**Whole-cell proteome of engineered Pseudomonas putida KT2440 strain 2162 [1-479 of 1917]**

Strain 2162 is a Pseudomonas putida KT2440 derivative built to couple production of the blue pigment indigoidine to growth on the lignin-derived aromatic para-coumarate. Indigoidine is synthesised from glutamine by a heterologous non-ribosomal peptide synthetase. The strain carries several model-guided gene deletions. Proteins from whole cells were measured by label-free data-independent mass spectrometry.

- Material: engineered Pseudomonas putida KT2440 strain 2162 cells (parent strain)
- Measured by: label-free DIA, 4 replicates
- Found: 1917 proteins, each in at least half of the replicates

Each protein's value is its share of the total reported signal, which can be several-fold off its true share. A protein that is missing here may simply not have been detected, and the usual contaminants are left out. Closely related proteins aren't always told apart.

Rank,Gene,Description,Share (%)
1,tufB/tufA,Elongation factor Tu-B,3.1
2,vdh,Vanillin dehydrogenase,1.8
3,arcA,Arginine deiminase,1.6
4,ech,Enoyl-CoA hydratase/aldolase,1.4
5,pobA,4-hydroxybenzoate hydroxylase,1.3
6,sucC,Succinate--CoA ligase [ADP-forming] subunit beta,1.2
7,groEL,Chaperonin GroEL,1.2
8,tolC,Agglutination protein,1.2
9,pcaH,"Protocatechuate 3,4-dioxygenase, beta subunit",1.2
10,arcB,"Ornithine carbamoyltransferase, catabolic",1.1
11,fusA,Elongation factor G 1,0.99
12,atpD,ATP synthase subunit beta,0.98
13,rpoB,DNA-directed RNA polymerase subunit beta,0.95
14,lpdG,Dihydrolipoyl dehydrogenase,0.94
15,atpA,ATP synthase subunit alpha,0.89
16,rpoC,DNA-directed RNA polymerase subunit beta',0.87
17,PP_0545,Aldehyde dehydrogenase family protein,0.86
18,acnB,Aconitate hydratase B,0.81
19,PP_0397,Protein kinase,0.77
20,dnaK,Chaperone protein DnaK,0.76
21,PP_1084,"Antioxidant, AhpC/Tsa family",0.75
22,rpsA,30S ribosomal protein S1,0.73
23,kgdB,Dihydrolipoyllysine-residue succinyltransferase component of 2-oxoglutarate dehydrogenase complex,0.69
24,PP_3839,"Alcohol dehydrogenase, zinc-containing",0.68
25,rplA,Large ribosomal subunit protein uL1,0.66
26,clpB,Chaperone protein ClpB,0.65
27,rplE,Large ribosomal subunit protein uL5,0.63
28,kgdA,"2-oxoglutarate dehydrogenase, E1 component",0.63
29,sucD,Succinyl-CoA ligase,0.63
30,fcs,Feruloyl-CoA-synthetase,0.61
31,rplL,Large ribosomal subunit protein bL12,0.56
32,rpsD,Small ribosomal subunit protein uS4,0.56
33,rpoA,DNA-directed RNA polymerase subunit alpha,0.56
34,aceE,Pyruvate dehydrogenase E1 component,0.53
35,tsf,Elongation factor Ts,0.52
36,gltA,Citrate synthase,0.51
37,carB,Carbamoyl phosphate synthase large chain,0.5
38,ilvC,Ketol-acid reductoisomerase (NADP(+)),0.48
39,pnp,Polyribonucleotide nucleotidyltransferase,0.47
40,hupB,DNA-binding protein HU-beta,0.45
41,sdhA,Succinate dehydrogenase flavoprotein subunit,0.45
42,PP_1478,"Xenobiotic reductase, putative",0.43
43,PP_3089,"Type VI secretion system effector, Hcp1 family",0.4
44,rplB,Large ribosomal subunit protein uL2,0.4
45,rpsG,Small ribosomal subunit protein uS7,0.4
46,PP_2648,Universal stress protein family,0.39
47,rpsB,Small ribosomal subunit protein uS2,0.37
48,rplC,Large ribosomal subunit protein uL3,0.37
49,rplJ,Large ribosomal subunit protein uL10,0.37
50,PP_1210,"DNA-binding stress protein, putative",0.37
51,rplF,Large ribosomal subunit protein uL6,0.36
52,aceA,Isocitrate lyase,0.35
53,rpsC,Small ribosomal subunit protein uS3,0.35
54,katG,Catalase-peroxidase,0.34
55,sdhB,"Succinate dehydrogenase, iron-sulfur protein",0.34
56,oprF,Outer membrane protein OprF,0.34
57,rplP,Large ribosomal subunit protein uL16,0.34
58,groES,Co-chaperonin GroES,0.33
59,PP_0258,LysM domain protein,0.33
60,maeB,Malic enzyme,0.32
61,pcaF,Beta-ketoadipyl CoA thiolase PcaF,0.32
62,tig,Trigger factor,0.32
63,rpsE,Small ribosomal subunit protein uS5,0.31
64,rplO,Large ribosomal subunit protein uL15,0.31
65,rpsI,Small ribosomal subunit protein uS9,0.31
66,arcC,Carbamate kinase,0.29
67,pepA,Probable cytosol aminopeptidase,0.29
68,rpsJ,Small ribosomal subunit protein uS10,0.28
69,rplI,Large ribosomal subunit protein bL9,0.28
70,rplY,Large ribosomal subunit protein bL25,0.28
71,infB,Translation initiation factor IF-2,0.28
72,PP_4034,"N-carbamoyl-beta-alanine amidohydrolase, putative",0.27
73,gap-2,Glyceraldehyde-3-phosphate dehydrogenase,0.27
74,pcaG,"Protocatechuate 3,4-dioxygenase, alpha subunit",0.27
75,bfr,Ferroxidase,0.27
76,htpG,Chaperone protein HtpG,0.26
77,rne,Ribonuclease E,0.26
78,rpsM,Small ribosomal subunit protein uS13,0.26
79,rpsQ,Small ribosomal subunit protein uS17,0.25
80,rplD,Large ribosomal subunit protein uL4,0.25
81,ppsA,Phosphoenolpyruvate synthase,0.25
82,PP_2080,NAD-specific glutamate dehydrogenase,0.25
83,rplS,Large ribosomal subunit protein bL19,0.25
84,rplU,Large ribosomal subunit protein bL21,0.24
85,argG,Argininosuccinate synthase,0.24
86,rplR,Large ribosomal subunit protein uL18,0.24
87,PP_1071,"Amino acid ABC transporter, periplasmic amino acid-binding protein",0.23
88,cspA-2,Cold shock protein CspA,0.23
89,rpsH,Small ribosomal subunit protein uS8,0.23
90,rplN,Large ribosomal subunit protein uL14,0.22
91,PP_3099,Uricase/urate oxidase,0.22
92,leuA,2-isopropylmalate synthase,0.22
93,purL,Phosphoribosylformylglycinamidine synthase,0.22
94,PP_0766,DUF1329 domain-containing protein,0.22
95,icd,Isocitrate dehydrogenase,0.22
96,glnA,Glutamine synthetase,0.22
97,nuoG,NADH-quinone oxidoreductase subunit G,0.21
98,aspS,Aspartate--tRNA(Asp/Asn) ligase,0.21
99,PP_4202,"Electron transfer flavoprotein, beta subunit",0.21
100,acsA1,Acetyl-coenzyme A synthetase 1,0.21
101,PP_4037,"Glutamate synthase, small subunit, putative",0.2
102,aceF,Acetyltransferase component of pyruvate dehydrogenase complex,0.2
103,valS,Valine--tRNA ligase,0.2
104,PP_3536,Uncharacterized protein,0.2
105,PP_4038,Dihydroorotate dehydrogenase family protein,0.2
106,efp,Elongation factor P,0.2
107,PP_5007,Polyhydroxyalkanoate granule-associated protein GA2,0.2
108,glcB,Malate synthase G,0.2
109,PP_3095,"Chaperone-associated ATPase, putative",0.19
110,fda,"Fructose-1,6-bisphosphate aldolase",0.19
111,glyA2,Serine hydroxymethyltransferase 2,0.19
112,gltB,"Glutamate synthase, large subunit",0.19
113,potF-2,"Putrescine ABC transporter, periplasmic putrescine-binding protein",0.19
114,nusA,Transcription termination/antitermination protein NusA,0.19
115,atpF,ATP synthase subunit b,0.19
116,PP_1366,"Transcriptional regulator MvaT, P16 subunit",0.19
117,rho,Transcription termination factor Rho,0.18
118,argS,Arginine--tRNA ligase,0.18
119,rpsF,Small ribosomal subunit protein bS6,0.18
120,rplK,Large ribosomal subunit protein uL11,0.18
121,fadH,"2,4-dienoyl-CoA reductase FadH",0.18
122,PP_4012,"Isocitrate dehydrogenase, NADP-dependent, monomeric-type",0.18
123,oprI,Outer membrane lipoprotein OprI,0.18
124,PP_4473,Aspartate kinase,0.18
125,PP_0913,Imelysin-like domain-containing protein,0.18
126,serA,D-3-phosphoglycerate dehydrogenase,0.18
127,cysI,"Sulphite reductase hemoprotein, beta subunit",0.17
128,PP_0885,"Dipeptide ABC transporter, periplasmic peptide-binding protein",0.17
129,cysNC,Sulfate adenylyltransferase subunit 1,0.17
130,hpd,4-hydroxyphenylpyruvate dioxygenase,0.17
131,ndk,Nucleoside diphosphate kinase,0.17
132,purA,Adenylosuccinate synthetase,0.17
133,tufA,Elongation factor Tu-A,0.17
134,acpP,Acyl carrier protein,0.17
135,prs,Ribose-phosphate pyrophosphokinase,0.16
136,nrdA,Ribonucleoside-diphosphate reductase,0.16
137,ahpC,"Alkyl hydroperoxide reductase, C subunit",0.16
138,ansB,Glutaminase-asparaginase,0.16
139,ilvB,Acetolactate synthase,0.16
140,rplV,Large ribosomal subunit protein uL22,0.16
141,PP_1893,"Acyl-CoA dehydrogenase, putative",0.16
142,PP_0985,Cold-shock domain family protein,0.15
143,atpG,ATP synthase gamma chain,0.15
144,pcaI,"3-oxoadipate CoA-transferase, subunit A",0.15
145,PP_0674,"ABC transporter, ATP-binding protein",0.15
146,rplQ,Large ribosomal subunit protein bL17,0.15
147,pepN,Aminopeptidase N,0.15
148,tktA,Transketolase,0.15
149,PP_2335,Citrate synthase,0.15
150,PP_2187,Universal stress protein family,0.15
151,rpsR,Small ribosomal subunit protein bS18,0.15
152,pal,Peptidoglycan-associated lipoprotein,0.14
153,lon-2,Lon protease,0.14
154,PP_0817,"Aminotransferase, class I",0.14
155,alaS,Alanine--tRNA ligase,0.14
156,PP_0806,"Surface adhesion protein, putative",0.14
157,ilvE,Branched-chain-amino-acid aminotransferase,0.14
158,gmd,"GDP-mannose 4,6-dehydratase",0.14
159,guaA,GMP synthase [glutamine-hydrolyzing],0.14
160,lysS,Lysine--tRNA ligase,0.14
161,rplT,Large ribosomal subunit protein bL20,0.14
162,PP_4201,"Electron transfer flavoprotein, alpha subunit",0.13
163,deaD,ATP-dependent RNA helicase DeaD,0.13
164,rpsN,Small ribosomal subunit protein uS14,0.13
165,rplX,Large ribosomal subunit protein uL24,0.13
166,PP_1325,"Lipoprotein, putative",0.13
167,cynT,Carbonic anhydrase,0.13
168,oadA,"Oxaloacetate decarboxylase, alpha subunit",0.13
169,ilvD,Dihydroxy-acid dehydratase,0.13
170,prlC,Oligopeptidase A,0.13
171,pyrG,CTP synthase,0.13
172,sodB,Superoxide dismutase [Fe],0.13
173,accC-2,"Acetyl-CoA carboxylase, biotin carboxylase",0.13
174,accC-1,"Acetyl-CoA carboxylase, biotin carboxylase",0.13
175,rpsK,Small ribosomal subunit protein uS11,0.12
176,nuoC,NADH-quinone oxidoreductase subunit C/D,0.12
177,relA,GTP pyrophosphokinase,0.12
178,ppa,Inorganic pyrophosphatase,0.12
179,PP_0287,AsmA domain-containing protein,0.12
180,PP_3354,"Acyl-CoA dehydrogenase, ferrulic acid biotransformation protein, putative",0.12
181,secA,Protein translocase subunit SecA,0.12
182,guaB,Inosine-5'-monophosphate dehydrogenase,0.12
183,clpX,ATP-dependent Clp protease ATP-binding subunit ClpX,0.12
184,glyS,Glycine--tRNA ligase beta subunit,0.12
185,davT,5-aminovalerate aminotransferase DavT,0.12
186,rplW,Large ribosomal subunit protein uL23,0.12
187,thrC,Threonine synthase,0.12
188,acnA,Aconitate hydratase,0.12
189,PP_3091,ImcF-like family protein,0.11
190,adk,Adenylate kinase,0.11
191,trx-2,Thioredoxin,0.11
192,rpsU,Small ribosomal subunit protein bS21,0.11
193,tyrB-1,Aromatic-amino-acid aminotransferase,0.11
194,fabV,Enoyl-[acyl-carrier-protein] reductase [NADH],0.11
195,rpmC,Large ribosomal subunit protein uL29,0.11
196,hpf,Ribosome hibernation promoting factor,0.11
197,eno,Enolase,0.11
198,davD,Glutarate-semialdehyde dehydrogenase,0.11
199,thrS,Threonine--tRNA ligase,0.11
200,metK,S-adenosylmethionine synthase,0.11
201,pykA,Pyruvate kinase,0.11
202,dacA,D-alanyl-D-alanine carboxypeptidase,0.11
203,clpA,"ATP-dependent Clp protease, ATP-binding subunit ClpA",0.11
204,mreB,Rod shape-determining protein MreB,0.11
205,trpB,Tryptophan synthase beta chain,0.11
206,infC,Translation initiation factor IF-3,0.11
207,ileS,Isoleucine--tRNA ligase,0.1
208,rpsS,Small ribosomal subunit protein uS19,0.1
209,hslU,ATP-dependent protease ATPase subunit HslU,0.1
210,carA,Carbamoyl phosphate synthase small chain,0.1
211,rplM,Large ribosomal subunit protein uL13,0.1
212,pcaJ,3-oxoadipate CoA-transferase subunit B,0.1
213,rpsP,Small ribosomal subunit protein bS16,0.1
214,frr,Ribosome-recycling factor,0.1
215,pheT,Phenylalanine--tRNA ligase beta subunit,0.1
216,braC,"Branched-chain amino acid ABC transporter, periplasmic amino acid-binding protein",0.098
217,PP_4867,"Branched-chain amino acid ABC transporter, periplasmic amino acid-binding protein",0.098
218,ohr,Organic hydroperoxide resistance protein,0.098
219,petA,Ubiquinol-cytochrome c reductase iron-sulfur subunit,0.096
220,gyrA,DNA gyrase subunit A,0.096
221,hupN,"DNA-binding protein HU, form N",0.095
222,PP_0897,"Fumarate hydratase, class I",0.095
223,algP,Alginate regulatory protein AlgP,0.095
224,rpmB,Large ribosomal subunit protein bL28,0.095
225,petC,"Ubiquinol--cytochrome c reductase, cytochrome c1",0.095
226,pcaD,3-oxoadipate enol-lactone hydrolase,0.095
227,hflC,Protein HflC,0.095
228,PP_0564,DUF2333 family protein,0.093
229,proS,Proline--tRNA ligase,0.093
230,phoP,Transcriptional regulatory protein PhoP,0.093
231,PP_5206,Membrane fusion protein,0.091
232,PP_4486,"Basic amino acid ABC transporter, periplasmic basic amino acid-binding protein",0.091
233,mmsA-2,Methylmalonate semialdehyde dehydrogenase,0.09
234,PP_5278,Aldehyde dehydrogenase family protein,0.089
235,rpoD,RNA polymerase sigma factor RpoD,0.089
236,ribH,"6,7-dimethyl-8-ribityllumazine synthase",0.087
237,pgi2/pgi1,Glucose-6-phosphate isomerase 2,0.087
238,grpE,Protein GrpE,0.087
239,nuoF,"NADH dehydrogenase I, F subunit",0.087
240,ttgC,Probable efflux pump outer membrane protein TtgC,0.086
241,gyrB,DNA gyrase subunit B,0.086
242,ccoP-1,Cbb3-type cytochrome c oxidase subunit,0.086
243,bamB,Outer membrane protein assembly factor BamB,0.086
244,leuS,Leucine--tRNA ligase,0.085
245,PP_2396,DUF4174 domain-containing protein,0.085
246,PP_4944,"Carbamoyltransferase, NodU family",0.085
247,PP_5392,Beta-propeller fold lactonase family protein,0.084
248,ptsP,Phosphoenolpyruvate-protein phosphotransferase PtsP,0.084
249,nusG,Transcription termination/antitermination protein NusG,0.084
250,rpsO,Small ribosomal subunit protein uS15,0.083
251,tolB,Tol-Pal system protein TolB,0.082
252,PP_0570,"Extracellular protein, putative",0.082
253,atpC,ATP synthase epsilon chain,0.081
254,ttgA,Probable efflux pump periplasmic linker TtgA,0.081
255,PP_4981,UPF0312 protein PP_4981,0.081
256,zipA,Cell division protein ZipA,0.08
257,lpxC,UDP-3-O-acyl-N-acetylglucosamine deacetylase,0.079
258,fadB1x,Enoyl-CoA hydratase/isomerase FadB1x,0.079
259,PP_2336,"Aconitate hydratase, putative",0.079
260,hisG,ATP phosphoribosyltransferase,0.079
261,rpmA,Large ribosomal subunit protein bL27,0.079
262,cysK,Cysteine synthase,0.079
263,murA,UDP-N-acetylglucosamine 1-carboxyvinyltransferase,0.078
264,PP_1121,OmpA family protein,0.077
265,accD,Acetyl-coenzyme A carboxylase carboxyl transferase subunit beta,0.077
266,serS,Serine--tRNA ligase,0.077
267,PP_1238,"Lipoprotein, putative",0.077
268,PP_5044,GTP-binding protein TypA/BipA,0.077
269,atpH,ATP synthase subunit delta,0.077
270,lsfA,Antioxidant protein LsfA,0.077
271,rpsL,Small ribosomal subunit protein uS12,0.077
272,fusB/fusA,Elongation factor G 2,0.077
273,sdhC,"Succinate dehydrogenase, cytochrome b556 subunit",0.076
274,cysB,Transcriptional regulator CysB,0.076
275,hflK,HflK protein,0.075
276,minD,Site-determining protein,0.075
277,prc,Tail-specific protease prc,0.075
278,PP_0368,"Acyl-CoA dehydrogenase, putative",0.074
279,metG,Methionine--tRNA ligase,0.074
280,ccoO-1,"Cytochrome c oxidase, cbb3-type, subunit II",0.074
281,PP_0395,Type IV piliation protein,0.074
282,PP_4684,Aminoglycoside phosphotransferase domain-containing protein,0.074
283,ftsA,Cell division protein ftsA,0.073
284,PP_5234,Nitrogen regulatory protein P-II,0.073
285,PP_2105,DUF883 domain-containing protein,0.073
286,PP_5395,N(4)-bis(aminopropyl)spermidine synthase C-terminal domain-containing protein,0.072
287,purB,Adenylosuccinate lyase,0.072
288,PP_1481,"Betaine aldehyde dehydrogenase, putative",0.072
289,rpsT,Small ribosomal subunit protein bS20,0.072
290,tpx,Probable thiol peroxidase,0.072
291,acsA2,Acetyl-coenzyme A synthetase 2,0.072
292,argC1,N-acetyl-gamma-glutamyl-phosphate reductase 1,0.072
293,PP_4203,"Electron transfer flavoprotein-ubiquinone oxidoreductase, putative",0.071
294,hemY,HemY protein,0.071
295,asd,Aspartate-semialdehyde dehydrogenase,0.071
296,PP_1081,Glutaredoxin,0.071
297,ilvN,"Acetolactate synthase, small subunit",0.071
298,glgP,"Alpha-1,4 glucan phosphorylase",0.07
299,rapA,RNA polymerase-associated protein RapA,0.07
300,fpr,Ferredoxin--NADP reductase,0.069
301,dnaN,Beta sliding clamp,0.069
302,leuB,3-isopropylmalate dehydrogenase,0.069
303,PP_3352,"Arylsulfatase, putative",0.069
304,purC,Phosphoribosylaminoimidazole-succinocarboxamide synthase,0.069
305,fabG,3-oxoacyl-(Acyl-carrier-protein) reductase,0.069
306,purM,Phosphoribosylformylglycinamidine cyclo-ligase,0.068
307,PP_0129,GGDEF domain protein,0.068
308,oprH,Outer membrane protein H1,0.068
309,accB,"Acetyl-CoA carboxylase, biotin carboxyl carrier protein",0.068
310,ttgB,Probable efflux pump membrane transporter TtgB,0.067
311,PP_0188,"Uroporphyrin-III C-methyltransferase, putative",0.067
312,pgk,Phosphoglycerate kinase,0.067
313,PP_3957,Choline/carnitine/betaine transporter family protein,0.067
314,fur,Transcriptional regulator Fur,0.067
315,gltX,Glutamate--tRNA ligase,0.067
316,nadE,NH(3)-dependent NAD(+) synthetase,0.066
317,argH,Argininosuccinate lyase,0.066
318,cbpA,Curved DNA-binding protein,0.066
319,hemL,"Glutamate-1-semialdehyde 2,1-aminomutase",0.066
320,PP_0753,"Lipoprotein, putative",0.065
321,ompH,Outer membrane protein OmpH,0.065
322,PP_0396,UPF0229 protein PP_0396,0.065
323,hisZ,ATP phosphoribosyltransferase regulatory subunit,0.065
324,PP_0680,"ATP-dependent protease, putative",0.065
325,fabB,3-oxoacyl-(Acyl-carrier-protein) synthase I,0.065
326,fadB,Fatty acid oxidation complex subunit alpha,0.065
327,vacB,Ribonuclease R,0.065
328,accA,Acetyl-coenzyme A carboxylase carboxyl transferase subunit alpha,0.064
329,tyrS,Tyrosine--tRNA ligase,0.064
330,trpE,"Anthranilate synthase, component I",0.063
331,qor-1,Quinone oxidoreductase,0.063
332,putA,Bifunctional protein PutA,0.063
333,gcd,Glucose dehydrogenase (Pyrroloquinoline-quinone),0.062
334,gatA,Glutamyl-tRNA(Gln) amidotransferase subunit A,0.062
335,PP_3093,Type VI secretion system baseplate subunit TssK,0.062
336,lptE,LPS-assembly lipoprotein LptE,0.062
337,ppiC-2,Peptidyl-prolyl cis-trans isomerase C,0.062
338,purT,Formate-dependent phosphoribosylglycinamide formyltransferase,0.061
339,PP_3765,"Transcriptional regulator MvaT, P16 subunit, putative",0.061
340,pyrB,Aspartate carbamoyltransferase catalytic subunit,0.061
341,PP_1486,"Polyamine ABC transporter, periplasmic polyamine-binding protein",0.06
342,ftsH,ATP-dependent zinc metalloprotease FtsH,0.06
343,trxB,Thioredoxin reductase,0.06
344,PP_3156,Universal stress protein family,0.06
345,PP_2132,Universal stress protein,0.06
346,secD,Protein translocase subunit SecD,0.059
347,PP_0581,3-oxoacyl-(Acyl-carrier-protein) reductase,0.059
348,PP_2292,Uncharacterized protein,0.059
349,ubiE,Ubiquinone/menaquinone biosynthesis C-methyltransferase UbiE,0.059
350,PP_4545,"3-oxoacyl-(Acyl-carrier-protein) synthase III, putative",0.058
351,coaD,Phosphopantetheine adenylyltransferase,0.058
352,mmsB,3-hydroxyisobutyrate dehydrogenase,0.058
353,ftsZ,Cell division protein FtsZ,0.058
354,argD,Acetylornithine aminotransferase,0.057
355,PP_3106,Uncharacterized protein,0.057
356,dapD,"2,3,4,5-tetrahydropyridine-2,6-dicarboxylate N-succinyltransferase",0.056
357,hemB-1,Delta-aminolevulinic acid dehydratase,0.056
358,PP_5267,Cytochrome c5,0.056
359,PP_1726,"ABC transporter, periplasmic binding protein",0.056
360,gltD,"Glutamate synthase, small subunit",0.056
361,PP_4620,Fumarylacetoacetase,0.055
362,fadD,Long-chain-fatty-acid-CoA ligase,0.055
363,rdgC,Recombination-associated protein RdgC,0.055
364,PP_4798,"Membrane-bound lytic murein transglycosylase, putative",0.055
365,PP_2233,"Hydrolase, isochorismatase family",0.055
366,ppiB,Peptidyl-prolyl cis-trans isomerase,0.055
367,purH,Bifunctional purine biosynthesis protein PurH,0.055
368,murE,"UDP-N-acetylmuramoyl-L-alanyl-D-glutamate--2,6-diaminopimelate ligase",0.055
369,potF-1,"Putrescine ABC transporter, periplasmic putrescine-binding protein",0.054
370,tyrB-2,Aromatic-amino-acid aminotransferase,0.054
371,gpmI,"2,3-bisphosphoglycerate-independent phosphoglycerate mutase",0.054
372,PP_3088,ImpA N-terminal domain-containing protein,0.054
373,PP_2304,Peptidylprolyl isomerase,0.054
374,suhB,Extragenic suppressor protein SuhB,0.054
375,PP_5283,"Periplasmic dipeptide-binding protein, putative",0.054
376,PP_1752,Polyphosphate kinase-2-related domain-containing protein,0.054
377,PP_2928,Saccharopine dehydrogenase,0.054
378,dapB,4-hydroxy-tetrahydrodipicolinate reductase,0.054
379,nuoB,NADH-quinone oxidoreductase subunit B,0.053
380,prpB,2-methylisocitrate lyase,0.053
381,tal,Transaldolase,0.053
382,dksA,RNA polymerase-binding transcription factor DksA,0.053
383,purF,Amidophosphoribosyltransferase,0.053
384,rhlE,ATP-dependent RNA helicase RhlE,0.052
385,glmU,Bifunctional protein GlmU,0.051
386,hisD,Histidinol dehydrogenase,0.051
387,PP_0550,NAD(P)-binding domain-containing protein,0.051
388,ribBA-1,"3,4-dihydroxy-2-butanone 4-phosphate synthase",0.051
389,PP_2947,"Transcriptional regulator MvaT, P16 subunit, putative",0.05
390,surA,Chaperone SurA,0.05
391,PP_5365,"Cyclopropane-fatty-acyl-phospholipid synthase, putative",0.05
392,mpl,UDP-N-acetylmuramate:L-alanyl-gamma-D-glutamyl-meso-diaminopimelate ligase,0.05
393,pheS,Phenylalanine--tRNA ligase alpha subunit,0.05
394,PP_3761,Sensor histidine kinase/response regulator,0.05
395,PP_3355,Beta-ketothiolase,0.05
396,PP_2099,DUF469 domain-containing protein,0.05
397,pyrC,Dihydroorotase,0.05
398,phaA,Poly(3-hydroxyalkanoate) polymerase 2,0.049
399,gatB,Aspartyl/glutamyl-tRNA(Asn/Gln) amidotransferase subunit B,0.049
400,PP_4862,"Oxidoreductase, short chain dehydrogenase/reductase family",0.049
401,PP_4506,Nitroreductase family protein,0.049
402,ggt-2,Gamma-glutamyltransferase,0.049
403,clpP,ATP-dependent Clp protease proteolytic subunit,0.049
404,trpS,Tryptophan--tRNA ligase,0.049
405,uvrA,UvrABC system protein A,0.049
406,PP_5118,"Thiosulfate sulfurtransferase, putative",0.048
407,trpA,Tryptophan synthase alpha chain,0.048
408,cysD,Sulfate adenylyltransferase subunit 2,0.048
409,katA,Catalase,0.048
410,PP_0536,Hemerythrin-like domain-containing protein,0.048
411,ompR-1,DNA-binding response regulator OmpR,0.048
412,fklB-2,Peptidyl-prolyl cis-trans isomerase,0.048
413,iscS,Cysteine desulfurase IscS,0.047
414,PP_3569,"Quinate dehydrogenase (Pyrroloquinoline-quinone), putative",0.047
415,dapA,4-hydroxy-tetrahydrodipicolinate synthase,0.047
416,glyQ,Glycine--tRNA ligase alpha subunit,0.047
417,PP_0227,"Cysteine ABC transporter, periplasmic cysteine-binding protein, putative",0.047
418,PP_0282,"Amino acid ABC transporter, periplasmic amino acid-binding protein",0.047
419,mqo3/mqo2,Probable malate:quinone oxidoreductase 3,0.047
420,PP_1845,Enoyl-CoA hydratase/isomerase family protein,0.047
421,hisS,Histidine--tRNA ligase,0.047
422,quiC1,3-dehydroshikimate dehydratase,0.046
423,oprG,Outer membrane protein OprG,0.046
424,PP_5058,Carboxyl-terminal protease,0.046
425,mqo1,Probable malate:quinone oxidoreductase 1,0.046
426,PP_3622,"Isoquinoline 1-oxidoreductase, beta subunit, putative",0.046
427,PP_2791,Aminoglycoside phosphotransferase,0.046
428,PP_1230,DUF945 domain-containing protein,0.045
429,hupA,DNA-binding protein HU-alpha,0.045
430,rpmF,Large ribosomal subunit protein bL32,0.045
431,PP_3662,Decarboxylase family protein,0.045
432,secY,Protein translocase subunit SecY,0.045
433,amn,AMP nucleosidase,0.045
434,rpoZ,DNA-directed RNA polymerase subunit omega,0.045
435,ppk,Polyphosphate kinase,0.045
436,ttgR,Probable HTH-type transcriptional regulator TtgR,0.045
437,PP_5311,Signal transduction protein,0.044
438,PP_0711,"Hydrolase, isochorismatase family",0.044
439,PP_3090,OmpA domain protein,0.044
440,sdhD,"Succinate dehydrogenase, hydrophobic membrane anchor protein",0.044
441,ychF,Ribosome-binding ATPase YchF,0.044
442,PP_4059,"Trehalose synthase, putative",0.044
443,PP_3350,Alginate export domain-containing protein,0.044
444,PP_1787,Tetratricopeptide repeat protein,0.043
445,greA,Transcription elongation factor GreA,0.043
446,potG,Polyamine-transporting ATPase,0.042
447,gcvT-1,Aminomethyltransferase,0.042
448,bkdB,"2-oxoisovalerate dehydrogenase, lipoamide acyltransferase component",0.041
449,PP_1816,"Alcohol dehydrogenase, zinc-containing",0.041
450,PP_0614,"N-carbamoyl-beta-alanine amidohydrolase, putative",0.041
451,serB,Phosphoserine phosphatase,0.041
452,PP_1309,Z-ring associated protein G,0.04
453,PP_1488,Methyl-accepting chemotaxis transducer,0.04
454,arsC-2,Arsenate reductase,0.04
455,leuD,3-isopropylmalate dehydratase small subunit,0.04
456,pmbA,PmbA protein,0.04
457,PP_1770,3-phosphoshikimate 1-carboxyvinyltransferase,0.04
458,PP_3128,"Exopolysaccharide biosynthesis/transport protein, putative",0.04
459,PP_2084,Putative 4-hydroxy-4-methyl-2-oxoglutarate aldolase,0.04
460,yajC,"Preprotein translocase, YajC subunit",0.04
461,polA,DNA polymerase I,0.04
462,PP_3234,"Heat shock protein, HSP20 family",0.04
463,PP_2792,DUF6285 domain-containing protein,0.04
464,PP_2364,Peptidase M14 domain-containing protein,0.04
465,rpmG,Large ribosomal subunit protein bL33,0.039
466,PP_1157,"Acetolactate synthase, catabolic, putative",0.039
467,PP_4178,Dienelactone hydrolase family protein,0.039
468,PP_4931,FAD dependent oxidoreductase domain-containing protein,0.039
469,PP_2189,DUF883 domain-containing protein,0.039
470,PP_1993,Motility protein fimV,0.038
471,aapJ,"General amino acid ABC transporter, periplasmic binding protein",0.038
472,cyoA,"Cytochrome o ubiquinol oxidase, subunit II",0.038
473,PP_0202,CBS domain protein,0.038
474,hom,Homoserine dehydrogenase,0.038
475,gcvT,Aminomethyltransferase,0.038
476,PP_0017,"Transcriptional regulator MvaT, P16 subunit, putative",0.038
477,PP_5183,"Glutamine synthetase, putative",0.038
478,proA,Gamma-glutamyl phosphate reductase,0.038
479,PP_0541,"Acetyltransferase, GNAT family",0.038

Elongation factor Tu leads the list. Close behind are the enzymes that convert para-coumarate to protocatechuate and cleave it: vanillin dehydrogenase, enoyl-CoA hydratase/aldolase, 4-hydroxybenzoate hydroxylase, protocatechuate 3,4-dioxygenase and feruloyl-CoA synthetase. The arginine deiminase pathway enzymes ArcA and ArcB are also highly abundant, and the type VI secretion effector Hcp1 (PP_3089) ranks among the top fifty.